## Vaccinia virus OPG111 (DNA topoisomerase 1B)

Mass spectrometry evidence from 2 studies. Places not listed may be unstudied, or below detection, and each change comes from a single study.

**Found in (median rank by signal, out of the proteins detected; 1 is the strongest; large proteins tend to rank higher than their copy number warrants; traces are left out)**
  HFFF-TERT fibroblasts (Homo sapiens with Vaccinia virus)	#2200 of 7200 (1 study)

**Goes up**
  vaccinia virus 4 h vs 18 h mock — human HFFF-TERT fibroblasts — 1.4x (n=3)
  vaccinia virus 6 h vs 18 h mock — human HFFF-TERT fibroblasts — 3x (n=3)
  vaccinia virus 8 h vs 18 h mock — human HFFF-TERT fibroblasts — 5.5x (n=3)
  vaccinia virus 12 h vs 18 h mock — human HFFF-TERT fibroblasts — 11x (n=3); this study has 3 more such comparisons
  vvDD-IL15 vaccinia virus infection vs mock — human PANC-1 pancreatic carcinoma cells — 3.6x (n=4)
  vvDD-IL2 vaccinia virus infection vs mock — human PANC-1 pancreatic carcinoma cells — 2.7x (n=4)

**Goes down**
  MG132 (from 2 h after infection) vs no MG132, in vaccinia virus infection at 12 h — human HFFF-TERT fibroblasts — 2.1x (n=3)